**Gallus gallus ZBTB10, Zinc finger and BTB domain containing 10 [A0A8V0XP80]**

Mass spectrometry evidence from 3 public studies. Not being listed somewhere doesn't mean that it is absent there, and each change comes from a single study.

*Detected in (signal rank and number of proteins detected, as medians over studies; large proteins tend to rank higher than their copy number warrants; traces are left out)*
- brain; #3100 of 6300 (1 study)
- liver; #3200 of 5300 (1 study)

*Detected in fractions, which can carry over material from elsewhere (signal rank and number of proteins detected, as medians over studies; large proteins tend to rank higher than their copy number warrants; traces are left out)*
- DT40 cells, chromatin; #1100 of 4200 (1 study)